# algZ, Alginate biosynthesis transcriptional activator in Pseudomonas putida

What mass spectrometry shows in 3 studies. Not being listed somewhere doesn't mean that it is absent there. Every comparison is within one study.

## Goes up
- engineered Pseudomonas putida KT2440 strain 2162 cells; fleQ deletion vs parent strain: 5× (n=4)
- cells of engineered Pseudomonas putida KT2440 strains; evolved strain LSM1 vs parental strain JE3692, both in high sugar mixture medium: quantified only in Evolved sugar mix (n=4)
- Pseudomonas putida KT2440 engineered strain 2595; 24 h vs 8 h in deepwell plates: 4.3× (n=3)
- Pseudomonas putida KT2440 engineered strain 2595; 48 h vs 8 h in deepwell plates: 4.5× (n=3)
- Pseudomonas putida KT2440 engineered strain 2595; 24 h vs 8 h in tubes: 6.7× (n=3)
- Pseudomonas putida KT2440 engineered strain 2595; 48 h vs 8 h in tubes: 12× (n=3)